## Naaladl1 – Aminopeptidase NAALADL1, Mus musculus

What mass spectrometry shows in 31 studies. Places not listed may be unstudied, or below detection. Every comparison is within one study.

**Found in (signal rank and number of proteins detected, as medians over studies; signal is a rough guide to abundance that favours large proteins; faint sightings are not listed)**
* cecal contents (microbial community with Mus musculus) — no. 21 of 1800 (1 study)
* small intestine epithelium — no. 38 of 4200 (2 studies, 18 to 57)
* feces (microbial community with Mus musculus) — no. 43 of 500 (4 studies, 20 to 90)
* ileum — no. 160 of 3600 (2 studies, 77 to 230)
* intestinal villus — no. 120 of 1000 (1 study)
* feces — no. 100 of 560 (2 studies, 8 to 190)
* jejunum — no. 300 of 4500 (4 studies, 100 to 4200)
* ileum (Mus musculus with Schistosoma mansoni) — no. 220 of 1100 (1 study)
* intestine — no. 610 of 7600 (3 studies, 510 to 700)
* feces (Mus musculus with microbial community) — no. 99 of 170 (1 study)
* small intestine — no. 1300 of 6000 (2 studies, 730 to 1900)
* cecum — no. 1200 of 4200 (1 study)
* intestinal organoids — no. 1400 of 4400 (2 studies, 200 to 2500)
* intestinal epithelial cells — no. 2500 of 7300 (1 study)
* distal colon — no. 2500 of 6000 (1 study)
* proximal colon — no. 2500 of 5900 (1 study)
* colon epithelial cells — no. 2700 of 6800 (1 study)

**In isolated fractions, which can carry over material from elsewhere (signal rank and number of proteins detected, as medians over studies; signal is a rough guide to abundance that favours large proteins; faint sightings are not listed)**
* feces, extracellular proteins (Mus musculus with microbial community) — no. 11 of 370 (1 study)
* intestine, integral membranes — no. 94 of 1900 (1 study)

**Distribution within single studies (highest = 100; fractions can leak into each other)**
* intestinal villus 100, intestinal crypt (Paneth cell-enriched) 10, intestinal smooth muscle 6
* small intestine 100

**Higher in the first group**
* germ-free vs conventional microbiota, in cecum of adult female C57BL/6J mice: 4.6x (n=7)
* high-fat diet vs control diet, in faeces of mice: 4.4x (n=9)
* 4-OHT-induced Cdk8 deletion (Cdk8/19 knockout) vs ethanol vehicle, in small intestinal organoids from VillinCreER T2 Cdk8 flox/flox Cdk19 knockout mice: 2.1x (n=3)

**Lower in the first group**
* wild-type C. rodentium-attached cells (6 dpi) vs uninfected, in EpCAM+ colonic epithelial cells sorted from distal colon of C57BL/6 mice: 3.4x (n=3)
* CRM12 C. rodentium-attached cells (6 dpi) vs uninfected, in EpCAM+ colonic epithelial cells sorted from distal colon of C57BL/6 mice: 2.8x (n=3)
* Hpb infection (day 14) vs naive, in control mice, in duodenum of adult MCPT5WT x ST2f/f littermate control mice: 27x (n=4)
* 2'-fucosyllactose supplementation vs none, both on a high-fat diet, in faeces of mice: 7.5x (n=9)
* high-fat diet with ethanol in drinking water vs untreated, in peptidisc membrane protein library from liver of mice: 1.9x (n=3)
* treated vs untreated, in proximal colon of mice: 8.2x (n=8)

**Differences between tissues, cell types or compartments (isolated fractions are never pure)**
* crypt region (Paneth cell-enriched) vs villi, in laser-capture microdissected regions of mouse small intestine: 10x lower (n=3)
* villi vs crypts, both pair-fed, in Mus musculus: 6.3x higher (n=7)
* Lgr5-high cells vs Lgr5-low cells, in Mus musculus: 3.4x lower (n=12)
* lung vs liver, in Mus musculus membranes: 3.6x lower (n=3)
* epithelial cell-enriched fraction vs whole jejunum tissue, in Mus musculus: 3.2x higher (n=9)